Title: yncF – Deoxyuridine 5'-triphosphate nucleotidohydrolase YncF in Bacillus subtilis [O31801]

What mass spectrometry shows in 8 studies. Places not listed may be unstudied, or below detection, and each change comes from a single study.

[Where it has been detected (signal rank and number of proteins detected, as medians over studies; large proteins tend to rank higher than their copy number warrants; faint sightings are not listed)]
spores and germinating cells | no. 680 of 1500 (1 study)
spores | no. 710 of 1300 (1 study)
pellicle biofilm | no. 1100 of 2500 (1 study)
cultured cells | no. 970 of 1700 (4 studies, 710 to 1100)

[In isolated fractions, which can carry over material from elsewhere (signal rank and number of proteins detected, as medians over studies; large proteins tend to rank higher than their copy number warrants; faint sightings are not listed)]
cultured cells, soluble fraction | no. 480 of 1700 (1 study)